capza2 (F-actin-capping protein subunit alpha), Xenopus tropicalis

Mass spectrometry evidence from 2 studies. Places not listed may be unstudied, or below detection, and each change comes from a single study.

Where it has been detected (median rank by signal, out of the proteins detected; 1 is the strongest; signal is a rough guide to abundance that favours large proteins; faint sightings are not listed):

- embryo — no. 630 of 1900 (1 study)
- back skin — no. 940 of 2100 (1 study)
- toe tip — no. 1000 of 2300 (1 study)
- toe tip with claw — no. 1100 of 2100 (1 study)